## Lipids in mock-infected human A549 lung epithelial cells (reversed-phase, negative mode) [1-213 of 427]

Human A549 lung adenocarcinoma cells were mock-infected and cultured for four days at 33 °C as controls for Rickettsia parkeri infection. Lipids were extracted in methanol and separated by reversed-phase chromatography with negative-mode mass spectrometry, which detects acidic phospholipids such as phosphatidylinositol and phosphatidylserine especially well.

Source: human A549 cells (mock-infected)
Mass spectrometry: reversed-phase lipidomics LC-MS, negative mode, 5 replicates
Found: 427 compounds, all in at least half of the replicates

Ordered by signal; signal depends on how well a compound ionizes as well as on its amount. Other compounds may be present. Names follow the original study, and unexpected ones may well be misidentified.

PI 18:0_20:3; PI 18:0_18:2; PS 18:0_20:3; FA 18:0; PE O-16:1_20:4; PI 18:1_22:3; ST 27:1;O;S; PI 18:0_20:4; FA 18:1; PE 18:0_20:4; PC 16:0_18:1; PS 18:1_18:1; PS 18:0_18:1; PS 18:0_16:1.
FA 16:0; FA 20:3; PE 18:0_18:1; PG 18:1_22:6; PE O-16:1_18:2; PE O-16:1_18:1; PI 18:1_20:3; PE O-18:1_20:4; SM 18:1;O2/16:0; PC 16:0_16:1; PE O-16:1_20:3; PI 16:0_20:3; CL 16:1_18:1_16:1_18:1; PS 18:0_17:1.
PC 14:0_18:1; PE O-18:2_20:4; PG 18:1_18:1; CL 16:1_18:1_18:1_18:1; PE 16:0_18:1; PC 18:1_18:1; PI 18:1_20:4; Cer 18:1;O2/16:0; PG 16:0_18:1; PE 18:1_18:1; PE O-16:0_20:4; SM 42:1;2O; PE 18:0_20:3; PG 22:6_22:6.
PC 18:0_18:1; PE O-16:1_22:6; PC 16:0_18:2; PE O-18:1_20:3; PI 18:0_22:5; PE O-18:1_18:1; Cer 18:1;O2/24:0; SM 42:2;2O; PE 16:0_20:3; PC O-16:0_18:1; PC 16:1_18:1; CL 16:1_18:1_18:1_18:2; PI O-18:0_20:4; CL 16:1_16:1_16:1_18:1.
PS 18:0_22:5; PI 16:1_18:1; Cer 18:1;O2/24:1; PI 18:1_19:1; PS 16:0_18:1; PI 16:0_20:4; PG 18:1_18:2; FA 20:4; PI 18:1_18:1; PG 16:1_18:1; PE 18:1_20:4; PC 16:0_16:0; PI 18:0_18:1; FA 14:0.
LPE O-16:1; PE O-16:1_22:5; PE 18:0_22:6; PC O-16:0_16:1; PI 19:0_20:4; PE O-18:2_18:1; PI 18:0_22:3; PC 14:0_16:1; PS 18:0_20:4; CL 16:1_18:1_16:1_18:2; PI 16:0_18:1; PS 18:1_19:1; PI O-18:1_18:1; CL 18:1_18:1_18:1_18:1.
PC 14:0_16:0; PI 18:0_20:2; PE O-18:2_20:3; PG 18:1_20:2; SM 32:1;O2; CL 18:1_18:1_18:1_18:2; PS 16:0_16:1; PC O-16:0_16:0; PG 18:2_22:6; PE 16:1_18:1; SM 14:2;O2/20:0; FA 20:1; PS 16:1_18:1; PE O-16:1_20:5.
LPE O-18:1; LPE 18:0; CL 16:0_18:1_16:1_18:1; PE O-18:1_22:6; PG 16:0_22:6; PE O-16:1_22:3; PE 16:0_20:4; PG 16:1_22:6; CL 14:0_18:1_16:1_18:1; PG 18:1_20:3; PE O-16:1_18:3; PC 16:1_16:1; PI 18:0_20:5; PG 18:1_22:5.
PG 22:5_22:6; PE 18:0_16:1; PE O-16:2_20:4; FA 16:1; FA 24:1; PE O-18:1_22:3; PG 18:0_18:1; PG 20:2_22:6; FA 22:3; PE O-16:1_16:1; FA 18:2; FA 20:2; PE O-18:1_22:5; PC 14:0_14:0.
PC O-16:1_18:1; PC O-18:0_18:1; PE 18:1_20:3; CL 18:1_18:2_18:1_18:2; PA 16:0_18:1; PC O-18:1_18:1; PE O-16:1_22:1; LPE O-20:1; CL 16:1_18:1_18:2_18:2; PE 18:0_20:5; PC 18:1_18:2; PE 18:1_18:2; PE 16:0_16:1; FA 26:1.
PI 16:0_18:2; PE 18:1_20:1; PS 18:0_22:4; CL 16:1_18:1_17:1_18:1; Cer 18:1;O2/22:0; CL 16:0_18:1_18:1_18:1; PE O-18:0_20:4; PC O-16:0_20:4; PE O-18:2_22:6; PE 24:0_18:1; PI 16:0_16:1; SM 41:1;2O; PC O-18:0_16:0; PE O-16:1_22:2.
PG 14:0_18:1; PE 18:1_24:1; PG 18:0_18:2; CL 14:0_16:1_16:1_18:1; CL 16:0_18:1_16:0_18:1; PI 16:0_18:3; PE 16:0_18:0; PC 16:0_18:0; LPI 18:0; PS 22:0_18:1; PG 20:1_22:6; PG 18:1_20:4; PG 20:3_22:6; PE 18:1_22:1.
LPE 20:4; PI 18:0_22:6; PC 16:1_18:2; Cer 18:2;O2/24:0; PE 18:0_20:1; PE 18:1_18:3; PC O-16:1_16:1; SM 44:2;2O; PE 18:2_18:2; PS 18:0_22:3; PC O-16:0_14:0; Cer 18:2;O2/24:1; PE O-18:1_22:4; SM 42:1;3O.
PG 16:1_18:2; Cer 18:1;O2/26:1; FA 22:1; PE O-17:1_20:4; PE 17:1_18:1; PE 22:0_18:1; PG 16:1_16:1; PS 18:1_24:1; PE O-16:0_18:1; SM 18:0;O2/16:0; PE 24:0_16:1; PE O-18:2_22:3; FA 22:4; CL 16:1_16:1_16:1_16:1.
PG 18:2_18:2; PE 24:0_20:4; Cer 18:0;O2/16:0; Cer 18:2;2O/16:0; CL 16:1_17:1_17:1_17:1; CL 17:1_18:1_18:1_18:1; PC O-16:0_22:1; PI 16:1_16:1; PG 20:2_20:3; PC O-18:2_18:1; PI 20:1_20:4; PE 18:0_22:3; Cer 18:1;O2/23:0; FA 22:2.
FA 24:2; PE O-17:1_22:6; PC 18:1_20:2.

Phosphatidylinositols with a stearoyl (18:0) chain lead the list, together with phosphatidylserines, free fatty acids and ether-linked (plasmalogen) phosphatidylethanolamines carrying arachidonate. Cholesterol sulfate is also prominent, and several cardiolipins appear lower down.